## dgoD (D-galactonate dehydratase), Escherichia coli

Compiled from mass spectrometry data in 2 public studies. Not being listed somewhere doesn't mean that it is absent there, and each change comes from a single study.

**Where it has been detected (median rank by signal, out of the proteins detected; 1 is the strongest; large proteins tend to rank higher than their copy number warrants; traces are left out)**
cultured cells (Escherichia coli with Piromyces finnis)  rank 900 of 1600 (1 study)

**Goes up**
Escherichia coli K-12 MG1655 cultures | 5x rnpA49 amplification vs rnpA49 parent, both at 30 C | 4.3× (n=2)
Escherichia coli K-12 MG1655 cultures | 5x rnpA49 amplification vs rnpA49 parent, both at 40 C | 4.7× (n=2)